# Pseudomonas aeruginosa Regulatory protein RsaL (rsaL)

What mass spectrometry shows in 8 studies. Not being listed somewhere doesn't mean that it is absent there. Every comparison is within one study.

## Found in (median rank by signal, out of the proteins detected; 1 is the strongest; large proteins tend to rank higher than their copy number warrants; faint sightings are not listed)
- cultured cells (Pseudomonas aeruginosa with Pseudomonas phage WCHPA-P1) — rank 840 of 3400 (1 study)
- cultured cells — rank 1100 of 3300 (7 studies, 400 to 2000)
- cultured cells (Pseudomonas aeruginosa with Pseudomonas phage phiKZ) — rank 2200 of 3300 (1 study)

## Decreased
- 24 h carbon starvation (after nitrogen starvation) vs 48 h nitrogen starvation — Pseudomonas aeruginosa UCBPP-PA14 cells in MOPS minimal medium — 5.1x (n=4)